# C4B63_20g19 Uncharacterized protein, Trypanosoma cruzi [A0A2V2VHG3]

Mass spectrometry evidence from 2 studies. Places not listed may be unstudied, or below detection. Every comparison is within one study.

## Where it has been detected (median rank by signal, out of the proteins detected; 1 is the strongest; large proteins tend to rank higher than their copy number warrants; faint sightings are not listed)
* cultured cells (Trypanosoma cruzi with Rattus norvegicus)  no. 820 of 3100 (1 study)
* trypomastigotes  no. 760 of 2300 (1 study)
* cultured cells  no. 1200 of 3200 (1 study)

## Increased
* metacyclic trypomastigotes vs epimastigotes, in Trypanosoma cruzi Sylvio X10 metacyclic trypomastigotes purified from culture vs Trypanosoma cruzi Sylvio X10 epimastigotes from axenic culture: 1.6x (n=4)
* amastigotes vs epimastigotes, in Trypanosoma cruzi Sylvio X10 amastigotes purified from infected H9-C2 cardiomyocyte cultures vs Trypanosoma cruzi Sylvio X10 epimastigotes from axenic culture: 1.8x (n=4)